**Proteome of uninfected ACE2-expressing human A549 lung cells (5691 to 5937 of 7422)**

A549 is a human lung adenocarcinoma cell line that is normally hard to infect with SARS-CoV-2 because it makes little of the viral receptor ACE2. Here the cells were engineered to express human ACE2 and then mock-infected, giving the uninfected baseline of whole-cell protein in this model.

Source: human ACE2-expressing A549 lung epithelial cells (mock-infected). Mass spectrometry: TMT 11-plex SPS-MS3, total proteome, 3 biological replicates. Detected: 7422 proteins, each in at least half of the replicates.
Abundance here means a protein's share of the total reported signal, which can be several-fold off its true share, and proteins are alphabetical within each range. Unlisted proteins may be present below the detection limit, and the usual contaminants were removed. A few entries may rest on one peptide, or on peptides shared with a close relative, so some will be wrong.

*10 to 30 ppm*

| Gene name | Protein |
| --- | --- |
| A1BG | Alpha-1B-glycoprotein |
| ABHD17B | Alpha/beta hydrolase domain-containing protein 17B |
| ACAD8 | Isobutyryl-CoA dehydrogenase, mitochondrial |
| ACBD7 | Acyl-CoA-binding domain-containing protein 7 |
| ACOT8 | Acyl-coenzyme A thioesterase 8 |
| ACTMAP | Actin maturation protease |
| ACTR5 | Actin-related protein 5 |
| ADAT1 | tRNA-specific adenosine deaminase 1 |
| ALG6 | Dolichyl pyrophosphate Man9GlcNAc2 alpha-1,3-glucosyltransferase |
| AMMECR1 | Nuclear protein AMMECR1 |
| ANKRD16 | Ankyrin repeat domain-containing protein 16 |
| ANKZF1 | tRNA endonuclease ANKZF1 |
| APOOL | MICOS complex subunit MIC27 |
| ARFGEF3 | Brefeldin A-inhibited guanine nucleotide-exchange protein 3 |
| ARL13B | ADP-ribosylation factor-like protein 13B |
| ARMC8 | Armadillo repeat-containing protein 8 |
| ARRDC1 | Arrestin domain-containing protein 1 |
| ARV1 | Protein ARV1 |
| ATP6AP2 | Renin receptor |
| ATXN7L3B | Ataxin-7-like protein 3B |
| BAG4 | BAG family molecular chaperone regulator 4 |
| BNIP3 | BCL2/adenovirus E1B 19 kDa protein-interacting protein 3 |
| BRD9 | Bromodomain-containing protein 9 |
| C10orf67 | Uncharacterized protein C10orf67, mitochondrial |
| C1GALT1 | Glycoprotein-N-acetylgalactosamine 3-beta-galactosyltransferase 1 |
| C4orf46 | Renal cancer differentiation gene 1 protein |
| CADM4 | Cell adhesion molecule 4 |
| CAPN5 | Calpain-5 |
| CARMIL3 | Capping protein, Arp2/3 and myosin-I linker protein 3 |
| CBL | E3 ubiquitin-protein ligase CBL |
| CCDC134 | Coiled-coil domain-containing protein 134 |
| CCDC186 | Coiled-coil domain-containing protein 186 |
| CCDC90B | Coiled-coil domain-containing protein 90B, mitochondrial |
| CDKL5 | Cyclin-dependent kinase-like 5 |
| CEP192 | Centrosomal protein of 192 kDa |
| CGNL1 | Cingulin-like protein 1 |
| CHEK2 | Serine/threonine-protein kinase Chk2 |
| CHN1 | N-chimaerin |
| CHST14 | Carbohydrate sulfotransferase 14 |
| CLEC3B | Tetranectin |
| CLN5 | Bis(monoacylglycero)phosphate synthase CLN5 |
| CLTCL1 | Clathrin heavy chain 2 |
| CNTNAP3 | Contactin-associated protein-like 3 |
| COBL | Protein cordon-bleu |
| COMMD1 | COMM domain-containing protein 1 |
| COMTD1 | Catechol O-methyltransferase domain-containing protein 1 |
| CPEB4 | Cytoplasmic polyadenylation element-binding protein 4 |
| CSNK1G1 | Casein kinase I isoform gamma-1 |
| CTU2 | Cytoplasmic tRNA 2-thiolation protein 2 |
| CXXC1 | CXXC-type zinc finger protein 1 |
| CYB5R4 | Cytochrome b5 reductase 4 |
| CYBRD1 | Plasma membrane ascorbate-dependent reductase CYBRD1 |
| DCAF16 | DDB1- and CUL4-associated factor 16 |
| DENND6A | Protein DENND6A |
| DGAT1 | Diacylglycerol O-acyltransferase 1 |
| DIAPH3 | Protein diaphanous homolog 3 |
| DNAJC21 | DnaJ homolog subfamily C member 21 |
| DNAJC25 | DnaJ homolog subfamily C member 25 |
| DUSP4 | Dual specificity protein phosphatase 4 |
| DXO | Decapping and exoribonuclease protein |
| ECSIT | Evolutionarily conserved signaling intermediate in Toll pathway, mitochondrial |
| EDEM3 | ER degradation-enhancing alpha-mannosidase-like protein 3 |
| EFEMP1 | EGF-containing fibulin-like extracellular matrix protein 1 |
| ERCC8 | DNA excision repair protein ERCC-8 |
| ETV6 | Transcription factor ETV6 |
| FAM111B | Serine protease FAM111B |
| FAM151A | Protein FAM151A |
| FAM219A | Protein FAM219A |
| FCGRT | IgG receptor FcRn large subunit p51 |
| FKRP | Ribitol 5-phosphate transferase FKRP |
| FLVCR1 | Choline/ethanolamine transporter FLVCR1 |
| FTSJ1 | tRNA (cytidine(32)/guanosine(34)-2'-O)-methyltransferase |
| FZD6 | Frizzled-6 |
| GDE1 | Glycerophosphodiester phosphodiesterase 1 |
| GEMIN7 | Gem-associated protein 7 |
| GET1 | Guided entry of tail-anchored proteins factor 1 |
| GLTP | Glycolipid transfer protein |
| GNB1L | Guanine nucleotide-binding protein subunit beta-like protein 1 |
| GNPTG | N-acetylglucosamine-1-phosphotransferase subunit gamma |
| GTPBP3 | 5-taurinomethyluridine-[tRNA] synthase subunit GTPB3, mitochondrial |
| HDAC7 | Histone deacetylase 7 |
| HIGD2A | HIG1 domain family member 2A, mitochondrial |
| HOOK1 | Protein Hook homolog 1 |
| IFT22 | Intraflagellar transport protein 22 homolog |
| IFT25 | Intraflagellar transport protein 25 homolog |
| INTS11 | Integrator complex subunit 11 |
| INTS5 | Integrator complex subunit 5 |
| IP6K1 | Inositol hexakisphosphate kinase 1 |
| JUND | Transcription factor JunD |
| KBTBD2 | Kelch repeat and BTB domain-containing protein 2 |
| KIAA1191 | Putative monooxygenase p33MONOX |
| KIFAP3 | Kinesin-associated protein 3 |
| KIFC1 | Kinesin-like protein KIFC1 |
| KLHDC4 | Kelch domain-containing protein 4 |
| KLHL11 | Kelch-like protein 11 |
| KMT2D | Histone-lysine N-methyltransferase 2D |
| KRT20 | Keratin, type I cytoskeletal 20 |
| LCMT2 | tRNA wybutosine-synthesizing protein 4 |
| LHPP | Phospholysine phosphohistidine inorganic pyrophosphate phosphatase |
| LIPE | Hormone-sensitive lipase |
| LMBRD1 | Lysosomal cobalamin transport escort protein LMBD1 |
| LPCAT4 | Lysophospholipid acyltransferase LPCAT4 |
| LRIF1 | Ligand-dependent nuclear receptor-interacting factor 1 |
| LRP10 | Low-density lipoprotein receptor-related protein 10 |
| LRRC8C | Volume-regulated anion channel subunit LRRC8C |
| MAF1 | Repressor of RNA polymerase III transcription MAF1 homolog |
| MALT1 | Mucosa-associated lymphoid tissue lymphoma translocation protein 1 |
| MAN1A2 | Mannosyl-oligosaccharide 1,2-alpha-mannosidase IB |
| MAN2C1 | Alpha-mannosidase 2C1 |
| MARCHF5 | E3 ubiquitin-protein ligase MARCHF5 |
| MARK1 | Serine/threonine-protein kinase MARK1 |
| MED13 | Mediator of RNA polymerase II transcription subunit 13 |
| MED18 | Mediator of RNA polymerase II transcription subunit 18 |
| MED22 | Mediator of RNA polymerase II transcription subunit 22 |
| MED7 | Mediator of RNA polymerase II transcription subunit 7 |
| MED9 | Mediator of RNA polymerase II transcription subunit 9 |
| MEN1 | Menin |
| METTL15 | 12S rRNA N(4)-cytidine methyltransferase METTL15 |
| MIEF1 | Mitochondrial dynamics protein MIEF1 |
| MINK1 | Misshapen-like kinase 1 |
| MIS12 | Protein MIS12 homolog |
| MPC2 | Mitochondrial pyruvate carrier 2 |
| MPP2 | MAGUK p55 subfamily member 2 |
| MRPL36 | Large ribosomal subunit protein bL36m |
| MRTFA | Myocardin-related transcription factor A |
| MT-ND1 | NADH-ubiquinone oxidoreductase chain 1 |
| MT1F | Metallothionein-1F |
| MTFP1 | Mitochondrial fission process protein 1 |
| MTLN | Mitoregulin |
| MYH4 | Myosin-4 |
| MYO7A | Unconventional myosin-VIIa |
| N4BP1 | NEDD4-binding protein 1 |
| NACA2 | Nascent polypeptide-associated complex subunit alpha-2 |
| NAT14 | Probable N-acetyltransferase 14 |
| NDUFB2 | NADH dehydrogenase [ubiquinone] 1 beta subcomplex subunit 2, mitochondrial |
| NME3 | Nucleoside diphosphate kinase 3 |
| NME6 | Nucleoside diphosphate kinase 6 |
| NOPCHAP1 | NOP protein chaperone 1 |
| NPDC1 | Neural proliferation differentiation and control protein 1 |
| NRAP | Nebulin-related-anchoring protein |
| NRGN | Neurogranin |
| NTAN1 | Protein N-terminal asparagine amidohydrolase |
| NUMBL | Numb-like protein |
| NXT1 | NTF2-related export protein 1 |
| OPA3 | Optic atrophy 3 protein |
| P3H3 | Prolyl 3-hydroxylase 3 |
| PAXBP1 | PAX3- and PAX7-binding protein 1 |
| PCNX1 | Pecanex-like protein 1 |
| PIGBOS1 | Protein PIGBOS1 |
| PIK3R2 | Phosphatidylinositol 3-kinase regulatory subunit beta |
| PINX1 | PIN2/TERF1-interacting telomerase inhibitor 1 |
| PITPNM1 | Membrane-associated phosphatidylinositol transfer protein 1 |
| PJA2 | E3 ubiquitin-protein ligase Praja-2 |
| PLEKHG2 | Pleckstrin homology domain-containing family G member 2 |
| PLPP6 | Polyisoprenoid diphosphate/phosphate phosphohydrolase PLPP6 |
| POFUT2 | GDP-fucose protein O-fucosyltransferase 2 |
| POGLUT1 | Protein O-glucosyltransferase 1 |
| POLG | DNA polymerase subunit gamma-1 |
| PPFIA3 | Liprin-alpha-3 |
| PRKCE | Protein kinase C epsilon type |
| PRMT9 | Protein arginine N-methyltransferase 9 |
| PRPF39 | Pre-mRNA-processing factor 39 |
| PTPN3 | Tyrosine-protein phosphatase non-receptor type 3 |
| PUS7L | Pseudouridylate synthase PUS7L |
| QPCTL | Glutaminyl-peptide cyclotransferase-like protein |
| RAB12 | Ras-related protein Rab-12 |
| RAB6C | Ras-related protein Rab-6C |
| RABIF | Guanine nucleotide exchange factor MSS4 |
| RARS2 | Probable arginine--tRNA ligase, mitochondrial |
| RASGRP2 | RAS guanyl-releasing protein 2 |
| RBM20 | RNA-binding protein 20 |
| RBM4B | RNA-binding protein 4B |
| RBX1 | E3 ubiquitin-protein ligase RBX1 |
| RECQL5 | ATP-dependent DNA helicase Q5 |
| RHBDF2 | Inactive rhomboid protein 2 |
| RLIG1 | RNA ligase 1 |
| RNPC3 | RNA-binding region-containing protein 3 |
| RYR1 | Ryanodine receptor 1 |
| SACS | Sacsin |
| SCAMP4 | Secretory carrier-associated membrane protein 4 |
| SCFD2 | Sec1 family domain-containing protein 2 |
| SEC22A | Vesicle-trafficking protein SEC22a |
| SGSM3 | Small G protein signaling modulator 3 |
| SHFL | Shiftless antiviral inhibitor of ribosomal frameshifting protein |
| SHKBP1 | SH3KBP1-binding protein 1 |
| SIAE | Sialate O-acetylesterase |
| SIVA1 | Apoptosis regulatory protein Siva |
| SLC12A4 | Solute carrier family 12 member 4 |
| SLC16A4 | Monocarboxylate transporter 5 |
| SLC25A17 | Peroxisomal membrane protein PMP34 |
| SLC27A1 | Long-chain fatty acid transport protein 1 |
| SLC35E1 | Solute carrier family 35 member E1 |
| SLC38A1 | Sodium-coupled neutral amino acid symporter 1 |
| SLC38A2 | Sodium-coupled neutral amino acid symporter 2 |
| SLC9A1 | Sodium/hydrogen exchanger 1 |
| SLMAP | Sarcolemmal membrane-associated protein |
| SMYD3 | Histone-lysine N-methyltransferase SMYD3 |
| SNIP1 | Smad nuclear-interacting protein 1 |
| SNRNP27 | U4/U6.U5 small nuclear ribonucleoprotein 27 kDa protein |
| SNTB1 | Beta-1-syntrophin |
| SNX14 | Sorting nexin-14 |
| SNX18 | Sorting nexin-18 |
| SPC25 | Kinetochore protein Spc25 |
| SPG11 | Spatacsin |
| SPPL2A | Signal peptide peptidase-like 2A |
| SRCIN1 | SRC kinase signaling inhibitor 1 |
| SSBP3 | Single-stranded DNA-binding protein 3 |
| STAG1 | Cohesin subunit SA-1 |
| STARD7 | StAR-related lipid transfer protein 7, mitochondrial |
| STK25 | Serine/threonine-protein kinase 25 |
| SYNGAP1 | Ras/Rap GTPase-activating protein SynGAP |
| TAF1 | Transcription initiation factor TFIID subunit 1 |
| TAF6L | TAF6-like RNA polymerase II p300/CBP-associated factor-associated factor 65 kDa subunit 6L |
| TJAP1 | Tight junction-associated protein 1 |
| TMCC1 | Transmembrane and coiled-coil domains protein 1 |
| TMEM192 | Transmembrane protein 192 |
| TMEM238 | Transmembrane protein 238 |
| TMEM59 | Transmembrane protein 59 |
| TNFAIP1 | BTB/POZ domain-containing adapter for CUL3-mediated RhoA degradation protein 2 |
| TRAPPC10 | Trafficking protein particle complex subunit 10 |
| TRAPPC2 | Trafficking protein particle complex subunit 2 |
| TRIM38 | E3 ubiquitin-protein ligase TRIM38 |
| TSC1 | Hamartin |
| TSC22D4 | TSC22 domain family protein 4 |
| TUBB4A | Tubulin beta-4A chain |
| TYMP | Thymidine phosphorylase |
| UBALD1 | UBA-like domain-containing protein 1 |
| UBL3 | Ubiquitin-like protein 3 |
| UNC13B | Protein unc-13 homolog B |
| URGCP | Up-regulator of cell proliferation |
| USP6NL | USP6 N-terminal-like protein |
| VIL1 | Villin-1 |
| VMA12 | Vacuolar ATPase assembly protein VMA12 |
| VPS13A | Intermembrane lipid transfer protein VPS13A |
| VPS13B | Intermembrane lipid transfer protein VPS13B |
| WIPI1 | WD repeat domain phosphoinositide-interacting protein 1 |
| WRN | Bifunctional 3'-5' exonuclease/ATP-dependent helicase WRN |
| WWP1 | NEDD4-like E3 ubiquitin-protein ligase WWP1 |
| YPEL5 | Protein yippee-like 5 |
| YRDC | Threonylcarbamoyl-AMP synthase |
| ZBTB21 | Zinc finger and BTB domain-containing protein 21 |
| ZBTB7B | Zinc finger and BTB domain-containing protein 7B |
| ZBTB8OS | Protein archease |
| ZKSCAN1 | Zinc finger protein with KRAB and SCAN domains 1 |
| ZNF593 | Zinc finger protein 593 |
| ZSWIM8 | Zinc finger SWIM domain-containing protein 8 |
| ZZZ3 | ZZ-type zinc finger-containing protein 3 |